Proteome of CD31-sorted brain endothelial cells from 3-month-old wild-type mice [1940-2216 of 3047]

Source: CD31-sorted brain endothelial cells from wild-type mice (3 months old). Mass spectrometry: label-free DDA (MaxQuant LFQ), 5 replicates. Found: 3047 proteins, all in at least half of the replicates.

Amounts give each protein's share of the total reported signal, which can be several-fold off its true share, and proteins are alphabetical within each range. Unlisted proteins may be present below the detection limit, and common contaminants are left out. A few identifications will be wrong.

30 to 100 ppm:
Symbol	Protein
Abcb8	Mitochondrial potassium channel ATP-binding subunit
Abcc1	Multidrug resistance-associated protein 1
Abcf1	ATP-binding cassette sub-family F member 1
Abhd10	Palmitoyl-protein thioesterase ABHD10, mitochondrial
Acot1	Acyl-coenzyme A thioesterase 1
Acp2	Lysosomal acid phosphatase
Actr10	Actin-related protein 10
Ago2	Protein argonaute-2
Agpat1	1-acyl-sn-glycerol-3-phosphate acyltransferase alpha
Aimp2	Aminoacyl tRNA synthase complex-interacting multifunctional protein 2
Aldh18a1	Delta-1-pyrroline-5-carboxylate synthase
Amdhd2	N-acetylglucosamine-6-phosphate deacetylase
Ano10	Anoctamin-10
Anpep	Aminopeptidase N
Apip	Methylthioribulose-1-phosphate dehydratase
Arhgap17	Rho GTPase-activating protein 17
Arhgef1	Rho guanine nucleotide exchange factor 1
Arpc5l	Actin-related protein 2/3 complex subunit 5-like protein
Asl	Argininosuccinate lyase
Ass1	Argininosuccinate synthase
Aup1	Lipid droplet-regulating VLDL assembly factor AUP1
Bag5	BAG family molecular chaperone regulator 5
Bag6	Large proline-rich protein BAG6
Bcs1l	Mitochondrial chaperone BCS1
Bola2	BolA-like protein 2
Bola3	BolA-like protein 3
Btf3	Transcription factor BTF3
Bud31	Protein BUD31 homolog
C2cd2l	Phospholipid transfer protein C2CD2L
Cab39	Calcium-binding protein 39
Capn1	Calpain-1 catalytic subunit
Carhsp1	Calcium-regulated heat stable protein 1
Cars1	Cysteine--tRNA ligase, cytoplasmic
Casp6	Caspase-6
Cav2	Caveolin-2
Cdh13	Cadherin-13
Cdh2	Cadherin-2
Cdipt	CDP-diacylglycerol--inositol 3-phosphatidyltransferase
Celf1	CUGBP Elav-like family member 1
Cers2	Ceramide synthase 2
Chchd10	Coiled-coil-helix-coiled-coil-helix domain containing 10
Chordc1	Cysteine and histidine-rich domain-containing protein 1
Cirbp	Cold-inducible RNA-binding protein
Cisd3	CDGSH iron-sulfur domain-containing protein 3, mitochondrial
Clpx	ATP-dependent clpX-like chaperone, mitochondrial
Cmas	N-acylneuraminate cytidylyltransferase
Cnpy3	Protein canopy homolog 3
Cnst	Consortin
Cops6	COP9 signalosome complex subunit 6
Cops8	COP9 signalosome complex subunit 8
Coq9	Ubiquinone biosynthesis protein COQ9, mitochondrial
Cox20	Cytochrome c oxidase assembly protein COX20, mitochondrial
Cpne3	Copine-3
Ctcf	Transcriptional repressor CTCF
Cul4b	Cullin-4B
Cyp20a1	Cytochrome P450 20A1
Czib	CXXC motif containing zinc binding protein
Dcakd	Dephospho-CoA kinase domain-containing protein
Dctn4	Dynactin subunit 4
Ddi2	Protein DDI1 homolog 2
Ddrgk1	DDRGK domain-containing protein 1
Ddx21	Nucleolar RNA helicase 2
Dhrs7b	Dehydrogenase/reductase SDR family member 7B
Dnaja4	DnaJ homolog subfamily A member 4
Dnajc13	DnaJ heat shock protein family (Hsp40) member C13
Dock6	Dedicator of cytokinesis protein 6
Dtna	Dystrobrevin alpha
Ebp	3-beta-hydroxysteroid-Delta(8),Delta(7)-isomerase
Ecpas	Proteasome adapter and scaffold protein ECM29
Edc4	Enhancer of mRNA-decapping protein 4
Edf1	Endothelial differentiation-related factor 1
Ehd3	EH domain-containing protein 3
Eif2a	Eukaryotic translation initiation factor 2A
Eif3g	Eukaryotic translation initiation factor 3 subunit G
Eif3k	Eukaryotic translation initiation factor 3 subunit K
Eif5	Eukaryotic translation initiation factor 5
Eif5b	Eukaryotic translation initiation factor 5B
Eif6	Eukaryotic translation initiation factor 6
Emc3	ER membrane protein complex subunit 3
Enah	Protein enabled homolog
Enoph1	Enolase-phosphatase E1
Ephx2	Bifunctional epoxide hydrolase 2
Ergic3	Endoplasmic reticulum-Golgi intermediate compartment protein 3
Exog	Nuclease EXOG, mitochondrial
Fads2	Acyl-CoA 6-desaturase
Fkbp15	FK506-binding protein 15
Fmnl3	Formin-like protein 3
Galk2	N-acetylgalactosamine kinase
Gap43	Neuromodulin
Gbp7	Guanylate-binding protein 7
Gcat	2-amino-3-ketobutyrate coenzyme A ligase, mitochondrial
Glo1	Lactoylglutathione lyase
Gm19935	Predicted gene, 19935
Golga2	Golgin subfamily A member 2
Golga5	Golgin subfamily A member 5
Golm2	Protein GOLM2
Gosr2	Golgi SNAP receptor complex member 2
Gss	Glutathione synthetase
Gstt3	Glutathione S-transferase theta-3
Gstz1	Maleylacetoacetate isomerase
Guk1	Guanylate kinase
H2-K1	H-2 class I histocompatibility antigen, K-B alpha chain
Hexa	Beta-hexosaminidase subunit alpha
Hm13	Signal peptide peptidase
Hopx	Homeodomain-only protein
Htra2	Serine protease HTRA2, mitochondrial
Iah1	Isoamyl acetate-hydrolyzing esterase 1 homolog
Ifi47	GTP-binding protein
Iigp1	Interferon-inducible GTPase 1
Inppl1	Phosphatidylinositol 3,4,5-trisphosphate 5-phosphatase 2
Iqgap2	Ras GTPase-activating-like protein IQGAP2
Itgb5	Integrin beta-5
Itsn1	Intersectin-1
Kank2	KN motif and ankyrin repeat domain-containing protein 2
Kpna3	Importin subunit alpha-4
L2hgdh	L-2-hydroxyglutarate dehydrogenase, mitochondrial
Lamb1	Laminin subunit beta-1
Lamtor5	Ragulator complex protein LAMTOR5
Lancl1	Glutathione S-transferase LANCL1
Lclat1	Lysocardiolipin acyltransferase 1
Lemd3	Inner nuclear membrane protein Man1
Lgals3	Galectin-3
Lgals3bp	Galectin-3-binding protein
Lgals9	Galectin-9
Lims2	LIM and senescent cell antigen-like-containing domain protein 2
Lpcat3	Lysophospholipid acyltransferase 5
Lrrc8c	Volume-regulated anion channel subunit LRRC8C
Lsm6	U6 snRNA-associated Sm-like protein LSm6
Lsm8	U6 snRNA-associated Sm-like protein LSm8
Lzic	Protein LZIC
Man2b1	Lysosomal alpha-mannosidase
Mars1	Methionine--tRNA ligase, cytoplasmic
Mettl26	Methyltransferase-like 26
Mfge8	Lactadherin
Mgst3	Glutathione S-transferase 3, mitochondrial
Mob1a/Mob1b	MOB kinase activator 1A
Mthfd1l	Monofunctional C1-tetrahydrofolate synthase, mitochondrial
Mustn1	Musculoskeletal embryonic nuclear protein 1
Myadm	Myeloid-associated differentiation marker
Nae1	NEDD8-activating enzyme E1 regulatory subunit
Nap1l1	Nucleosome assembly protein 1-like 1
Ncstn	Nicastrin
Ndufaf7	Protein arginine methyltransferase NDUFAF7, mitochondrial
Ndufb1	NADH dehydrogenase [ubiquinone] 1 beta subcomplex subunit 1
Necap2	Adaptin ear-binding coat-associated protein 2
Nlrx1	NLR family member X1
Nt5c	5'(3')-deoxyribonucleotidase, cytosolic type
Numb	Protein numb homolog
Nup107	Nuclear pore complex protein Nup107
Nup214	Nuclear pore complex protein Nup214
Nup54	Nuclear pore complex protein Nup54
Nup88	Nuclear pore complex protein Nup88
Osbpl1a	Oxysterol-binding protein-related protein 1
Oxsm	3-oxoacyl-[acyl-carrier-protein] synthase, mitochondrial
Oxsr1	Serine/threonine-protein kinase OSR1
Pabpn1	Polyadenylate-binding protein 2
Pbxip1	Pre-B-cell leukemia transcription factor-interacting protein 1
Pcp4	Calmodulin regulator protein PCP4
Pdlim2	PDZ and LIM domain protein 2
Pgp	Glycerol-3-phosphate phosphatase
Pin1	Peptidyl-prolyl cis-trans isomerase NIMA-interacting 1
Pip4k2a	Phosphatidylinositol 5-phosphate 4-kinase type-2 alpha
Pitpnb	Phosphatidylinositol transfer protein beta isoform
Plcb3	1-phosphatidylinositol 4,5-bisphosphate phosphodiesterase beta-3
Pld3	5'-3' exonuclease PLD3
Pnpla8	Calcium-independent phospholipase A2-gamma
Pofut1	GDP-fucose protein O-fucosyltransferase 1
Poglut3	Protein O-glucosyltransferase 3
Ppif	Peptidyl-prolyl cis-trans isomerase F, mitochondrial
Ppp2cb	Serine/threonine-protein phosphatase 2A catalytic subunit beta isoform
Prkaca	cAMP-dependent protein kinase catalytic subunit alpha
Prom1	Prominin-1
Prps2	Ribose-phosphate pyrophosphokinase 2
Prpsap1	Phosphoribosyl pyrophosphate synthase-associated protein 1
Prrc2c	Protein PRRC2C
Ptbp2	Polypyrimidine tract-binding protein 2
Ptpmt1	Phosphatidylglycerophosphatase and protein-tyrosine phosphatase 1
Ptprm	Receptor-type tyrosine-protein phosphatase mu
Rab12	Ras-related protein Rab-12
Rcn1	Reticulocalbin-1
Rdh11	Retinol dehydrogenase 11
Rdh13	Retinol dehydrogenase 13
Rigi	Antiviral innate immune response receptor RIG-I
Ripor1	Rho family-interacting cell polarization regulator 1
Rock1	Rho-associated protein kinase 1
Rpe	Ribulose-phosphate 3-epimerase
Scamp2	Secretory carrier-associated membrane protein 2
Scrib	Protein scribble homolog
Scrn1	Secernin-1
Sdf2	Stromal cell-derived factor 2
Sdhd	Succinate dehydrogenase [ubiquinone] cytochrome b small subunit, mitochondrial
Sec14l2	SEC14-like protein 2
Sec24b	SEC24 homolog B, COPII coat complex component
Selenot	Thioredoxin reductase-like selenoprotein T
Sh3gl1	Endophilin-A2
Sh3glb2	Endophilin-B2
Slc20a2	Sodium-dependent phosphate transporter 2
Slc5a5	Sodium/iodide cotransporter
Slc6a6	Sodium- and chloride-dependent taurine transporter
Slfn5	Schlafen family member 5
Sltm	SAFB-like transcription modulator
Smap	Small acidic protein
Smap1	Stromal membrane-associated protein 1
Smarca2	SWI/SNF-related matrix-associated actin-dependent regulator of chromatin subfamily A member 2
Smpd1	Sphingomyelin phosphodiesterase
Snap25	Synaptosomal-associated protein 25
Snap47	Synaptosomal-associated protein 47
Snrnp40	U5 small nuclear ribonucleoprotein 40 kDa protein
Snrpb/Snrpn	Small nuclear ribonucleoprotein-associated protein B
Snw1	SNW domain-containing protein 1
Snx12	Sorting nexin-12
Spcs3	Signal peptidase complex subunit 3
Srp14	Signal recognition particle 14 kDa protein
Srrm1	Serine/arginine repetitive matrix protein 1
Strn3	Striatin-3
Sts	Steryl-sulfatase
Stx16	Syntaxin-16
Stxbp2	Syntaxin-binding protein 2
Sumo3	Small ubiquitin-related modifier 3
Supt5h	Transcription elongation factor SPT5
Surf1	Surfeit locus protein 1
Synj2bp	Synaptojanin-2-binding protein
Taco1	Translational activator of cytochrome c oxidase 1
Tbcb	Tubulin-folding cofactor B
Tbcel	Tubulin-specific chaperone cofactor E-like protein
Tecpr1	Tectonin beta-propeller repeat-containing protein 1
Tial1	Nucleolysin TIAR
Tmem11	Transmembrane protein 11, mitochondrial
Tmem214	Transmembrane protein 214
Tom1	Target of Myb1 membrane trafficking protein
Tor1aip2	Torsin-1A-interacting protein 2
Tpp2	Tripeptidyl-peptidase 2
Trappc11	Trafficking protein particle complex subunit 11
Trmt112	Multifunctional methyltransferase subunit TRM112-like protein
Trnt1	CCA tRNA nucleotidyltransferase 1, mitochondrial
Ttc38	Tetratricopeptide repeat protein 38
U2surp	U2 snRNP-associated SURP motif-containing protein
Uba5	Ubiquitin-like modifier-activating enzyme 5
Ube2z	Ubiquitin-conjugating enzyme E2 Z
Ubr4	E3 ubiquitin-protein ligase UBR4
Ubxn6	UBX domain-containing protein 6
Urod	Uroporphyrinogen decarboxylase
Usp39	Ubiquitin carboxyl-terminal hydrolase 39
Vps25	Vacuolar protein-sorting-associated protein 25
Vps4b	Vacuolar protein sorting-associated protein 4B
Vti1b	Vesicle transport through interaction with t-SNAREs homolog 1B
Washc2	WASH complex subunit 2
Znf185	Zinc finger protein 185

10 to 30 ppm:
Symbol	Description
Aass	Alpha-aminoadipic semialdehyde synthase, mitochondrial
Ap3s1	AP-3 complex subunit sigma-1
Arrb1	Beta-arrestin-1
Cept1	Choline/ethanolaminephosphotransferase 1
Dhdh	Trans-1,2-dihydrobenzene-1,2-diol dehydrogenase
Erc1	ELKS/Rab6-interacting/CAST family member 1
Exoc5	Exocyst complex component 5
Isca2	Iron-sulfur cluster assembly 2 homolog, mitochondrial
Limd1	LIM domain-containing protein 1
Marchf5	E3 ubiquitin-protein ligase MARCHF5
Mpi	Mannose-6-phosphate isomerase
Pds5a	Sister chromatid cohesion protein PDS5 homolog A
Pef1	Peflin
Pfdn6	Prefoldin subunit 6
Plgrkt	Plasminogen receptor (KT)
Plrg1	Pleiotropic regulator 1
Pon1	Serum paraoxonase/arylesterase 1
Praf2	PRA1 family protein 2
Prpf3	U4/U6 small nuclear ribonucleoprotein Prp3
Prpf4	U4/U6 small nuclear ribonucleoprotein Prp4
Psph	Phosphoserine phosphatase
Rexo2	Oligoribonuclease, mitochondrial
Rraga	Ras-related GTP-binding protein A
Rtn4ip1	NAD(P)H oxidoreductase RTN4IP1, mitochondrial
Sirt5	NAD-dependent protein deacylase sirtuin-5, mitochondrial
Srsf11	Serine and arginine-rich splicing factor 11
Them6	Protein THEM6
Ttll12	Tubulin--tyrosine ligase-like protein 12
Wdr13	WD repeat-containing protein 13